Homo sapiens ST8SIA5 – Alpha-2,8-sialyltransferase 8E

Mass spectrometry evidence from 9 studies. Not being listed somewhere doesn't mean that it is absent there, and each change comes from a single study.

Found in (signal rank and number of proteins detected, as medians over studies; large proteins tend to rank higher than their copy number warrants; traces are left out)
• cerebrospinal fluid: no. 900 of 1300 (3 studies, 830 to 1100)
• MD55A3 cells: no. 5000 of 7700 (1 study)

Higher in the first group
• cortical organoids (BrainPhys medium) vs undifferentiated iPSCs, in 10-week cortical organoids differentiated from human induced pluripotent stem cells vs human induced pluripotent stem cells (UCLiOO017-A-1 line): quantified only in BrainPhys organoid (n=3)
• day 1 vs day 0 of neuronal differentiation, in H9 human embryonic stem cells differentiating into induced neurons by NGN2 induction: 1.9× (n=2)
• day 2 vs day 0 of neuronal differentiation, in H9 human embryonic stem cells differentiating into induced neurons by NGN2 induction: 2.8× (n=2)
• day 4 vs day 0 of neuronal differentiation, in H9 human embryonic stem cells differentiating into induced neurons by NGN2 induction: 1.7× (n=2)
• day 6 vs day 0 of neuronal differentiation, in H9 human embryonic stem cells differentiating into induced neurons by NGN2 induction: 1.9× (n=2); this study has 2 more such comparisons
• day 18 vs day 0 of neuronal induction, 2D culture, in human ReNcell neural stem cells differentiated into neurons: 1.3× (n=2)

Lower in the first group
• A922500 (DGAT1 inhibitor, 72 h) vs untreated, in human A375 melanoma cells: 2.1× (n=3)
• day 3 vs day 0 of neuronal induction, 3D culture, in human ReNcell neural stem cells differentiated into neurons: 1.7× (n=2)

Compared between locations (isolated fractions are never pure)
• extracellular vesicles vs input CSF, in Homo sapiens cerebrospinal fluid: 5× higher (n=2, technical repeats)